## ravA Regulatory ATPase RavA in Escherichia coli

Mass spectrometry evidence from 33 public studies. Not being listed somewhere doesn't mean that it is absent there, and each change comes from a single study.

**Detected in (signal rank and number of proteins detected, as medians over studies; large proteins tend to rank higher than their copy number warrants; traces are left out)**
• cultured cells; rank 1100 of 2200 (27 studies, middle half 940 to 1400)
• cultured cells (Escherichia coli with Escherichia virus T7); rank 1600 of 2700 (1 study)
• cultured cells (Escherichia coli with Escherichia phage hildybeyeler); rank 1600 of 2400 (1 study)
• biofilm; rank 1600 of 2400 (1 study)
• biofilm (Proteus mirabilis with Escherichia coli); rank 3200 of 5300 (1 study)
• biofilm (Proteus mirabilis with Escherichia coli with Enterococcus faecalis); rank 3800 of 5700 (1 study)

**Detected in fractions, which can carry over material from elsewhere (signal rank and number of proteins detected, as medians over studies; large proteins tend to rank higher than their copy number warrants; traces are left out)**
• cultured cells, protein aggregates; rank 230 of 2400 (1 study)
• cultured cells, membrane vesicles, gradient fraction 10; rank 300 of 1100 (1 study)
• cultured cells, membrane vesicles; rank 360 of 1500 (1 study)
• cultured cells, membrane vesicles, gradient fraction 11; rank 410 of 1900 (1 study)
• cultured cells, membrane vesicles, gradient fraction 8; rank 440 of 2000 (1 study)
• cultured cells, membrane vesicles, gradient fraction 7; rank 510 of 2000 (1 study)
• cultured cells, membrane vesicles, gradient fraction 6; rank 570 of 2000 (1 study)
• cultured cells, membranes; rank 580 of 2000 (1 study)

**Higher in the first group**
• 5x rnpA49 amplification vs rnpA49 parent, both at 40 C [Escherichia coli K-12 MG1655 cultures]: 1.3x (n=2)

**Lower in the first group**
• norvaline added vs no addition, editing-deficient IleRS [Escherichia coli K-12 cells]: 1.5x (n=4)
• aerobic vs anaerobic growth, wild type [uropathogenic Escherichia coli CFT073 cells grown in MOPS glucose minimal medium]: 1.7x (n=3)
• aerobic vs anaerobic growth, wild type [Escherichia coli K-12 MG1655 cells grown in MOPS glucose minimal medium]: 2.3x (n=3)
• miaA deletion vs wild type [extraintestinal pathogenic Escherichia coli strain UTI89 grown in LB to mid-log phase]: 1.7x (n=3)
• hfq deletion vs wild type [Escherichia coli K-12 MG1655 cells grown in Gutnick minimal medium and nitrogen-starved for 24 h]: 2.2x (n=3)
• recA deletion vs wild type, both treated with ciprofloxacin [Escherichia coli ATCC 25922 cultures in LB medium]: 1.6x (n=6)
• 2,2'-dipyridyl (iron chelation) vs no chelator, in tusA deletion [Escherichia coli BW25113 cells grown anaerobically in LB with nitrate]: 1.5x (n=3)